== ZOP1 (Zinc finger protein ZOP1) in Arabidopsis thaliana ==

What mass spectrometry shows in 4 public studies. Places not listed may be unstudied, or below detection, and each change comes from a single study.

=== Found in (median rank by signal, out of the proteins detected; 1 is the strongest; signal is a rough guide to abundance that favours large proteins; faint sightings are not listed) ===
  whole plant	#6100 of 10000 (1 study)

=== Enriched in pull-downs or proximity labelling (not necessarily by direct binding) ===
  anti-GFP pull-downs from nuclear extracts of induced inflorescences of Arabidopsis thaliana pSPL:SPL-GFP pAP1:AP1-GR ap1 cal plants at 9 days after induction vs nuclear extracts of induced inflorescences of Arabidopsis thaliana pSPL:SPL-GFP pAP1:AP1-GR ap1 cal plants at 9 days after induction; SPL-GFP anti-GFP pull-down vs input: 5.7-fold (n=4)
  streptavidin pull-downs from biotin-treated 7-day-old Arabidopsis thaliana seedlings; GBPL3-TurboID-3HA pull-down vs wild-type control pull-down: quantified only in GBPL3 bait (n=2)
  streptavidin pull-downs from 10-day-old Arabidopsis thaliana seedlings; ACINUSΔRSB-TurboID vs TurboID-YFP control: quantified only in ACINUS ΔRSB-TurboID (n=3)